PA14_53230 – Probable oxidoreductase, Pseudomonas aeruginosa [A0A0H2Z6V6]

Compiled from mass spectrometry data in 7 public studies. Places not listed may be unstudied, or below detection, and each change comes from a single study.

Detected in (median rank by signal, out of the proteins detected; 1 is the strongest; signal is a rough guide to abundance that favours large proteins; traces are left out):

- pellicle biofilm	#470 of 1800 (1 study)
- cultured cells	#960 of 2600 (6 studies, 580 to 1300)

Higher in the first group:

- Pseudomonas aeruginosa PA14 cells grown in metal-replete chemically defined medium | 10 µM calprotectin vs untreated | 1.7x (n=5)
- Pseudomonas aeruginosa PA14 liquid cultures | 10 h vs 1 h of growth | 1.7x (n=4)

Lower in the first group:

- Pseudomonas aeruginosa UCBPP-PA14 cells in MOPS minimal medium | nutrient-replete growth vs 48 h nitrogen starvation | 4.5x (n=4)